XP_003125917.1 – synaptophysin-like protein 2 isoform X2, Sus scrofa

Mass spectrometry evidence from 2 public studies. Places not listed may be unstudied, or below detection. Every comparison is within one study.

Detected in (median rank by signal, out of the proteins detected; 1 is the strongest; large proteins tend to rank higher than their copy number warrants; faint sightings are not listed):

• triceps brachii muscle; no. 170 of 950 (1 study)
• biceps femoris muscle; no. 180 of 910 (1 study)
• skeletal muscle; no. 410 of 1800 (2 studies, 340 to 470)
• skeletal muscle (thigh); no. 410 of 1700 (1 study)
• skeletal muscle (upper arm); no. 440 of 1600 (1 study)